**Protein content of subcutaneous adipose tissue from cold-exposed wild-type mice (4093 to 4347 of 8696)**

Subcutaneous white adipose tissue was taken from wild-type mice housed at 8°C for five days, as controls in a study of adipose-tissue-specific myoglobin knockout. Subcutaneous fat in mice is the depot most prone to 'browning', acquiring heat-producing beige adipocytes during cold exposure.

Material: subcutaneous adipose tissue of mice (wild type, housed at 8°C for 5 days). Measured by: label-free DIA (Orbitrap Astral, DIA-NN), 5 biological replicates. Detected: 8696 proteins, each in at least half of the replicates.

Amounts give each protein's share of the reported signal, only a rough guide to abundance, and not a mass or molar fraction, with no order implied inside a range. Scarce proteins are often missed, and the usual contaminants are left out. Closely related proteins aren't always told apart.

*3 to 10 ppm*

| Gene name | Protein id | Protein name |
| --- | --- | --- |
| Aak1 | Q3UHJ0 | AP2-associated protein kinase 1 |
| Abcc1 | O35379 | Multidrug resistance-associated protein 1 |
| Acsm3 | Q3UNX5 | Acyl-coenzyme A synthetase ACSM3, mitochondrial |
| Acsm5 | Q8BGA8 | Acyl-coenzyme A synthetase ACSM5, mitochondrial |
| Adamtsl4 | Q80T21 | ADAMTS-like protein 4 |
| Adrb3 | P25962 | Beta-3 adrenergic receptor |
| Afg3l1 | Q920A7 | Mitochondrial inner membrane m-AAA protease component AFG3L1 |
| Akap10 | O88845 | A-kinase anchor protein 10, mitochondrial |
| Aktip | Q64362 | AKT-interacting protein |
| Alg1 | Q921Q3 | Chitobiosyldiphosphodolichol beta-mannosyltransferase |
| Alkbh3 | Q8K1E6 | Alpha-ketoglutarate-dependent dioxygenase alkB homolog 3 |
| Alox5 | P48999 | Polyunsaturated fatty acid 5-lipoxygenase |
| Ankrd40 | Q5SUE8 | Ankyrin repeat domain-containing protein 40 |
| Ankrd54 | Q91WK7 | Ankyrin repeat domain-containing protein 54 |
| Arhgap45 | Q3TBD2 | Rho GTPase-activating protein 45 |
| Arhgef17 | Q80U35 | Rho guanine nucleotide exchange factor 17 |
| Arih1 | Q9Z1K5 | E3 ubiquitin-protein ligase ARIH1 |
| Arl5a | Q80ZU0 | ADP-ribosylation factor-like protein 5A |
| Arl6ip6 | Q8BH07 | ADP-ribosylation factor-like protein 6-interacting protein 6 |
| Arnt | P53762 | Aryl hydrocarbon receptor nuclear translocator |
| Asb13 | Q8VBX0 | Ankyrin repeat and SOCS box protein 13 |
| Atox1 | O08997 | Copper transport protein ATOX1 |
| B3galt2 | O54905 | Beta-1,3-galactosyltransferase 2 |
| Babam1 | Q3UI43 | BRISC and BRCA1-A complex member 1 |
| Bola2 | Q8BGS2 | BolA-like protein 2 |
| Bpnt2 | Q80V26 | Golgi-resident adenosine 3',5'-bisphosphate 3'-phosphatase |
| C2 | P21180 | Complement C2 |
| C2cd5 | Q7TPS5 | C2 domain-containing protein 5 |
| Cadm4 | Q8R464 | Cell adhesion molecule 4 |
| Ccdc80 | Q8R2G6 | Coiled-coil domain-containing protein 80 |
| Cd74 | P04441 | H-2 class II histocompatibility antigen gamma chain |
| Cdc42bpg | Q80UW5 | Serine/threonine-protein kinase MRCK gamma |
| Cgnl1 | Q6AW69 | Cingulin-like protein 1 |
| Cln5 | Q3UMW8 | Bis(monoacylglycero)phosphate synthase CLN5 |
| Cmtm4 | Q8CJ61 | CKLF-like MARVEL transmembrane domain-containing protein 4 |
| Cog7 | Q3UM29 | Conserved oligomeric Golgi complex subunit 7 |
| Col28a1 | Q2UY11 | Collagen alpha-1(XXVIII) chain |
| Cops8 | Q8VBV7 | COP9 signalosome complex subunit 8 |
| Cpd | O89001 | Carboxypeptidase D |
| Csnk2a2 | O54833 | Casein kinase II subunit alpha' |
| Cyb5d2 | Q5SSH8 | Neuferricin |
| Cyp2c40 | P56657 | Cytochrome P450 2C40 |
| Dars2 | Q8BIP0 | Aspartate--tRNA ligase, mitochondrial |
| Dcaf7 | P61963 | DDB1- and CUL4-associated factor 7 |
| Dcun1d1 | Q9QZ73 | DCN1-like protein 1 |
| Dgat2 | Q9DCV3 | Diacylglycerol O-acyltransferase 2 |
| Dnajb1 | Q9QYJ3 | DnaJ homolog subfamily B member 1 |
| Dnajc1 | Q61712 | DnaJ homolog subfamily C member 1 |
| Dnajc10 | Q9DC23 | DnaJ homolog subfamily C member 10 |
| Dnlz | Q9D113 | DNL-type zinc finger protein |
| Dnttip2 | Q8R2M2 | Deoxynucleotidyltransferase terminal-interacting protein 2 |
| Dop1b | Q3UHQ6 | Protein DOP1B |
| Drap1 | Q9D6N5 | Dr1-associated corepressor |
| Dtd1 | Q9DD18 | D-aminoacyl-tRNA deacylase 1 |
| Dus3l | Q91XI1 | tRNA-dihydrouridine(47) synthase [NAD(P)(+)]-like |
| Edem2 | Q8BJT9 | ER degradation-enhancing alpha-mannosidase-like protein 2 |
| Eef1e1 | Q9D1M4 | Eukaryotic translation elongation factor 1 epsilon-1 |
| Eogt | Q8BYW9 | EGF domain-specific O-linked N-acetylglucosamine transferase |
| Epdr1 | Q99M71 | Mammalian ependymin-related protein 1 |
| Ephb3 | P54754 | Ephrin type-B receptor 3 |
| Epm2aip1 | Q8VEH5 | EPM2A-interacting protein 1 |
| Epx | P49290 | Eosinophil peroxidase |
| Erlin1 | Q91X78 | Erlin-1 |
| Exosc9 | Q9JHI7 | Exosome complex component RRP45 |
| Fabp2 | P55050 | Fatty acid-binding protein, intestinal |
| Fam120c | Q8C3F2 | Constitutive coactivator of PPAR-gamma-like protein 2 |
| Fam177a1 | Q8BR63 | Protein FAM177A1 |
| Fars2 | Q99M01 | Phenylalanine--tRNA ligase, mitochondrial |
| Fas | P25446 | Tumor necrosis factor receptor superfamily member 6 |
| Fibp | Q9JI19 | Acidic fibroblast growth factor intracellular-binding protein |
| Ftcd | Q91XD4 | Formimidoyltransferase-cyclodeaminase |
| Fut11 | Q8BHC9 | GDP-fucose protein O-fucosyltransferase 4 |
| Gcsh | Q91WK5 | Glycine cleavage system H protein, mitochondrial |
| Ggh | Q9Z0L8 | Gamma-glutamyl hydrolase |
| Gigyf2 | Q6Y7W8 | GRB10-interacting GYF protein 2 |
| Glipr2 | Q9CYL5 | Golgi-associated plant pathogenesis-related protein 1 |
| Glrx | Q9QUH0 | Glutaredoxin-1 |
| Gnl1 | P36916 | Guanine nucleotide-binding protein-like 1 |
| Golim4 | Q8BXA1 | Golgi integral membrane protein 4 |
| Gprin3 | Q8BWS5 | G protein-regulated inducer of neurite outgrowth 3 |
| Grk2 | Q99MK8 | Beta-adrenergic receptor kinase 1 |
| Gsdmd | Q9D8T2 | Gasdermin-D |
| Gstm3 | P19639 | Glutathione S-transferase Mu 3 |
| H2-Eb1 | P18468 | H-2 class II histocompatibility antigen, I-A beta chain |
| Hccs | P53702 | Holocytochrome c-type synthase |
| Hdac2 | P70288 | Histone deacetylase 2 |
| Hdhd3 | Q9CYW4 | Haloacid dehalogenase-like hydrolase domain-containing protein 3 |
| Hdhd5 | Q91WM2 | Haloacid dehalogenase-like hydrolase domain-containing 5 |
| Heatr3 | Q8BQM4 | HEAT repeat-containing protein 3 |
| Homer3 | Q99JP6 | Homer protein homolog 3 |
| Hspb8 | Q9JK92 | Heat shock protein beta-8 |
| Ifih1 | Q8R5F7 | Interferon-induced helicase C domain-containing protein 1 |
| Impa2 | Q91UZ5 | Inositol monophosphatase 2 |
| Inpp5b | Q8K337 | Type II inositol 1,4,5-trisphosphate 5-phosphatase |
| Ipo11 | Q8K2V6 | Importin-11 |
| Irak4 | Q8R4K2 | Interleukin-1 receptor-associated kinase 4 |
| Isyna1 | Q9JHU9 | Inositol-3-phosphate synthase 1 |
| Jam3 | Q9D8B7 | Junctional adhesion molecule C |
| Kctd10 | Q922M3 | BTB/POZ domain-containing adapter for CUL3-mediated RhoA degradation protein 3 |
| Kif3a | P28741 | Kinesin-like protein KIF3A |
| Kptn | Q8VCX6 | KICSTOR complex protein kaptin |
| Larp7 | Q05CL8 | La-related protein 7 |
| Lgals8 | Q9JL15 | Galectin-8 |
| Llgl1 | Q80Y17 | Lethal(2) giant larvae protein homolog 1 |
| Lpxn | Q99N69 | Leupaxin |
| Ltf | P08071 | Lactotransferrin |
| Lyrm7 | Q9DA03 | Complex III assembly factor LYRM7 |
| Man1b1 | A2AJ15 | Endoplasmic reticulum mannosyl-oligosaccharide 1,2-alpha-mannosidase |
| Mapda | Q80SY6 | N6-Methyl-AMP deaminase |
| Mark2 | Q05512 | Serine/threonine-protein kinase MARK2 |
| Mbl2 | P41317 | Mannose-binding protein C |
| Me3 | Q8BMF3 | NADP-dependent malic enzyme, mitochondrial |
| Mfsd8 | Q8BH31 | Major facilitator superfamily domain-containing protein 8 |
| Mical1 | Q8VDP3 | [F-actin]-monooxygenase MICAL1 |
| Mios | Q8VE19 | GATOR2 complex protein MIOS |
| Mkrn2 | Q9ERV1 | E3 ubiquitin-protein ligase makorin-2 |
| Mmp2 | P33434 | 72 kDa type IV collagenase |
| Morc3 | F7BJB9 | MORC family CW-type zinc finger protein 3 |
| Mrpl1 | Q99N96 | Large ribosomal subunit protein uL1m |
| Mrpl19 | Q9D338 | Large ribosomal subunit protein bL19m |
| Mrpl20 | Q9CQL4 | Large ribosomal subunit protein bL20m |
| Mrpl44 | Q9CY73 | Large ribosomal subunit protein mL44 |
| Mrpl48 | Q8JZS9 | Large ribosomal subunit protein mL48 |
| Mrpl49 | Q9CQ40 | Large ribosomal subunit protein mL49 |
| Mrpl53 | Q9D1H8 | Large ribosomal subunit protein mL53 |
| Mrps14 | Q9CR88 | Small ribosomal subunit protein uS14m |
| Mrps18b | Q99N84 | Small ribosomal subunit protein mS40 |
| Mtco1 | P00397 | Cytochrome c oxidase subunit 1 |
| Mthfd1l | Q3V3R1 | Monofunctional C1-tetrahydrofolate synthase, mitochondrial |
| Mtpap | Q9D0D3 | Poly(A) RNA polymerase, mitochondrial |
| Myo5a | Q99104 | Unconventional myosin-Va |
| Nagpa | Q8BJ48 | N-acetylglucosamine-1-phosphodiester alpha-N-acetylglucosaminidase |
| Nck1 | Q99M51 | SH2/SH3 adapter protein Nck1 |
| Ncor2 | Q9WU42 | Nuclear receptor corepressor 2 |
| Ndufaf7 | Q9CWG8 | Protein arginine methyltransferase NDUFAF7, mitochondrial |
| Nop58 | Q6DFW4 | Nucleolar protein 58 |
| Nr2c2 | P49117 | Nuclear receptor subfamily 2 group C member 2 |
| Nudt18 | Q3U2V3 | 8-oxo-dGDP phosphatase NUDT18 |
| Nxf1 | Q99JX7 | Nuclear RNA export factor 1 |
| Oga | Q9EQQ9 | Protein O-GlcNAcase |
| Ogfod2 | Q9CQ04 | 2-oxoglutarate and iron-dependent oxygenase domain-containing protein 2 |
| Ogfod3 | Q9D136 | 2-oxoglutarate and iron-dependent oxygenase domain-containing protein 3 |
| Otud4 | B2RRE7 | OTU domain-containing protein 4 |
| P01878 | P01878 | Ig alpha chain C region |
| Pacs2 | Q3V3Q7 | Phosphofurin acidic cluster sorting protein 2 |
| Paf1 | Q8K2T8 | RNA polymerase II-associated factor 1 homolog |
| Pafah1b3 | Q61205 | Platelet-activating factor acetylhydrolase IB subunit alpha1 |
| Papss1 | Q60967 | Bifunctional 3'-phosphoadenosine 5'-phosphosulfate synthase 1 |
| Parp12 | Q8BZ20 | Protein mono-ADP-ribosyltransferase PARP12 |
| Parp4 | E9PYK3 | Protein mono-ADP-ribosyltransferase PARP4 |
| Paxip1 | Q6NZQ4 | PAX-interacting protein 1 |
| Pcmtd1 | P59913 | Protein-L-isoaspartate O-methyltransferase domain-containing protein 1 |
| Pcnp | Q6P8I4 | PEST proteolytic signal-containing nuclear protein |
| Pcyox1l | Q8C7K6 | Prenylcysteine oxidase 1-like |
| Pde6d | O55057 | Retinal rod rhodopsin-sensitive cGMP 3',5'-cyclic phosphodiesterase subunit delta |
| Pdlim3 | O70209 | PDZ and LIM domain protein 3 |
| Pi4k2a | Q2TBE6 | Phosphatidylinositol 4-kinase type 2-alpha |
| Pip4k2b | Q80XI4 | Phosphatidylinositol 5-phosphate 4-kinase type-2 beta |
| Pisd | Q8BSF4 | Phosphatidylserine decarboxylase proenzyme, mitochondrial |
| Pklr | P53657 | Pyruvate kinase PKLR |
| Plek | Q9JHK5 | Pleckstrin |
| Plin5 | Q8BVZ1 | Perilipin-5 |
| Plxna2 | P70207 | Plexin-A2 |
| Pnpla6 | Q3TRM4 | Patatin-like phospholipase domain-containing protein 6 |
| Polb | Q8K409 | DNA polymerase beta |
| Poldip3 | Q8BG81 | Polymerase delta-interacting protein 3 |
| Polr2m | Q6P6I6 | DNA-directed RNA polymerase II subunit GRINL1A |
| Porcn | Q9JJJ7 | Protein-serine O-palmitoleoyltransferase porcupine |
| Ppig | A2AR02 | Peptidyl-prolyl cis-trans isomerase G |
| Ppp6r1 | Q7TSI3 | Serine/threonine-protein phosphatase 6 regulatory subunit 1 |
| Praf2 | Q9JIG8 | PRA1 family protein 2 |
| Prp4k | Q61136 | Serine/threonine-protein kinase PRP4 homolog |
| Psme4 | Q5SSW2 | Proteasome activator complex subunit 4 |
| Ptgis | O35074 | Prostacyclin synthase |
| Q8WUR0 | Q8WUR0 | Protein C19orf12 homolog |
| Qpctl | Q8BH73 | Glutaminyl-peptide cyclotransferase-like protein |
| Qprt | Q91X91 | Nicotinate-nucleotide pyrophosphorylase [carboxylating] |
| Rabggtb | P53612 | Geranylgeranyl transferase type-2 subunit beta |
| Ralgapa2 | A3KGS3 | Ral GTPase-activating protein subunit alpha-2 |
| Ranbp10 | Q6VN19 | Ran-binding protein 10 |
| Ranbp3 | Q9CT10 | Ran-binding protein 3 |
| Rassf8 | Q8CJ96 | Ras association domain-containing protein 8 |
| Rbbp5 | Q8BX09 | Retinoblastoma-binding protein 5 |
| Rbm28 | Q8CGC6 | RNA-binding protein 28 |
| Rbm39 | Q8VH51 | RNA-binding protein 39 |
| Rchy1 | Q9CR50 | RING finger and CHY zinc finger domain-containing protein 1 |
| Reep1 | Q8BGH4 | Receptor expression-enhancing protein 1 |
| Reep3 | Q99KK1 | Receptor expression-enhancing protein 3 |
| Rell1 | Q8K2J7 | RELT-like protein 1 |
| Rint1 | Q8BZ36 | RAD50-interacting protein 1 |
| Rit1 | P70426 | GTP-binding protein Rit1 |
| Rnf7 | Q9WTZ1 | RING-box protein 2 |
| Rngtt | O55236 | mRNA-capping enzyme |
| Rpp25l | Q99JH1 | Ribonuclease P protein subunit p25-like protein |
| Rps6ka1 | P18653 | Ribosomal protein S6 kinase alpha-1 |
| Scamp5 | Q9JKD3 | Secretory carrier-associated membrane protein 5 |
| Sdcbp | O08992 | Syntenin-1 |
| Selenof | Q9ERR7 | Selenoprotein F |
| Sf3a2 | Q62203 | Splicing factor 3A subunit 2 |
| Sgpp1 | Q9JI99 | Sphingosine-1-phosphate phosphatase 1 |
| Sgta | Q8BJU0 | Small glutamine-rich tetratricopeptide repeat-containing protein alpha |
| Shc1 | P98083 | SHC-transforming protein 1 |
| Skp1 | Q9WTX5 | S-phase kinase-associated protein 1 |
| Slc25a16 | Q8C0K5 | Solute carrier family 25 member 16 |
| Slc2a1 | P17809 | Solute carrier family 2, facilitated glucose transporter member 1 |
| Slc35b2 | Q91ZN5 | Adenosine 3'-phospho 5'-phosphosulfate transporter 1 |
| Slc4a4 | O88343 | Electrogenic sodium bicarbonate cotransporter 1 |
| Slc4a7 | Q8BTY2 | Sodium bicarbonate cotransporter 3 |
| Smad5 | P97454 | Mothers against decapentaplegic homolog 5 |
| Smarce1 | O54941 | SWI/SNF-related matrix-associated actin-dependent regulator of chromatin subfamily E member 1 |
| Snrpc | Q62241 | U1 small nuclear ribonucleoprotein C |
| Snx7 | Q9CY18 | Sorting nexin-7 |
| Stk38l | Q7TSE6 | Serine/threonine-protein kinase 38-like |
| Strip1 | Q8C079 | Striatin-interacting protein 1 |
| Sugp1 | Q8CH02 | SURP and G-patch domain-containing protein 1 |
| Sult2a8 | Q8BGL3 | Sulfotransferase 2A8 |
| Syn1 | O88935 | Synapsin-1 |
| Tab1 | Q8CF89 | TGF-beta-activated kinase 1 and MAP3K7-binding protein 1 |
| Tbc1d2 | B1AVH7 | TBC1 domain family member 2A |
| Tbc1d2b | Q3U0J8 | TBC1 domain family member 2B |
| Tbc1d8b | A3KGB4 | TBC1 domain family member 8B |
| Tfb2m | Q3TL26 | Dimethyladenosine transferase 2, mitochondrial |
| Tfip11 | Q9ERA6 | Tuftelin-interacting protein 11 |
| Thoc7 | Q7TMY4 | THO complex subunit 7 homolog |
| Thsd7a | Q69ZU6 | Thrombospondin type-1 domain-containing protein 7A |
| Tmem104 | Q3TB48 | Transmembrane protein 104 |
| Tmem41b | Q8K1A5 | Transmembrane protein 41B |
| Tmem87a | Q8BXN9 | Transmembrane protein 87A |
| Tmem87b | Q8BKU8 | Transmembrane protein 87B |
| Tmt1b | Q9DD20 | Thiol S-methyltransferase TMT1B |
| Tnfaip3 | Q60769 | Tumor necrosis factor alpha-induced protein 3 |
| Tp53bp2 | Q8CG79 | Apoptosis-stimulating of p53 protein 2 |
| Tprg1l | Q9DBS2 | Tumor protein p63-regulated gene 1-like protein |
| Trappc6a | Q78XR0 | Trafficking protein particle complex subunit 6A |
| Trex1 | Q91XB0 | Three-prime repair exonuclease 1 |
| Trmt11 | Q9CWH5 | tRNA (guanine(10)-N(2))-methyltransferase TRMT11 |
| Tspan15 | F7BWT7 | Tetraspanin-15 |
| Txlna | Q6PAM1 | Alpha-taxilin |
| Ubqln2 | Q9QZM0 | Ubiquilin-2 |
| Ubr2 | Q6WKZ8 | E3 ubiquitin-protein ligase UBR2 |
| Uchl1 | Q9R0P9 | Ubiquitin carboxyl-terminal hydrolase isozyme L1 |
| Urgcp | Q5NCI0 | Up-regulator of cell proliferation |
| Uros | P51163 | Uroporphyrinogen-III synthase |
| Usp10 | P52479 | Ubiquitin carboxyl-terminal hydrolase 10 |
| Wdr18 | Q4VBE8 | WD repeat-containing protein 18 |
| Wdr4 | Q9EP82 | tRNA (guanine-N(7)-)-methyltransferase non-catalytic subunit WDR4 |
| Wdr47 | Q8CGF6 | WD repeat-containing protein 47 |
| Wdr73 | Q9CWR1 | Integrator complex assembly factor WDR73 |
| Xpo5 | Q924C1 | Exportin-5 |
| Yars2 | Q8BYL4 | Tyrosine--tRNA ligase, mitochondrial |
| Yipf5 | Q9EQQ2 | Protein YIPF5 |
| Zc3h15 | Q3TIV5 | Zinc finger CCCH domain-containing protein 15 |
| Znfx1 | Q8R151 | NFX1-type zinc finger-containing protein 1 |
| Zswim8 | Q3UHH1 | Zinc finger SWIM domain-containing protein 8 |
| Zw10 | O54692 | Centromere/kinetochore protein zw10 homolog |